## Prdx2 knockout versus wild-type labelled red blood cells in mice, day 8

Peroxiredoxin 2 (Prdx2) is a highly abundant red-cell peroxidase that protects against hydrogen peroxide. All circulating red cells of knockout and wild-type male mice were labelled with biotin in vivo. Eight days later, the labelled cells, which had been circulating for at least that long, were isolated magnetically and their metabolites compared.

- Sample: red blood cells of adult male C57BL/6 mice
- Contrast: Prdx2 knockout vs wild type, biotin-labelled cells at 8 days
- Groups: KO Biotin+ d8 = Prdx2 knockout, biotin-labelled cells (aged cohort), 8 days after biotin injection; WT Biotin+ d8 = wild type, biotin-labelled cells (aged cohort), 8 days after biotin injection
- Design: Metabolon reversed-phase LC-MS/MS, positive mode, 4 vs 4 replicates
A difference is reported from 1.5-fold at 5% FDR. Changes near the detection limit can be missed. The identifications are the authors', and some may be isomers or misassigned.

Of 40 compounds tested, 2 were higher and 3 lower in “KO Biotin+ d8” than in “WT Biotin+ d8”.

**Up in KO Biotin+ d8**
- NMN; 1.6x, 4/4 agree, q=0.009
- gamma-Glutamylleucine; 1.6x, 4/4 agree, q=0.04

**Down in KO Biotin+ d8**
- Ergothioneine; 2.3x, 4/4 agree, q=0.002
- Carnitine; 1.8x, 4/4 agree, q=0.007
- Betaine; 1.7x, 4/4 agree, q=0.004

Ergothioneine, carnitine and betaine are lower in knockout cells and NMN is higher. The first three also decline as wild-type red cells age, in line with the idea that Prdx2 loss gives red cells an older metabolic profile.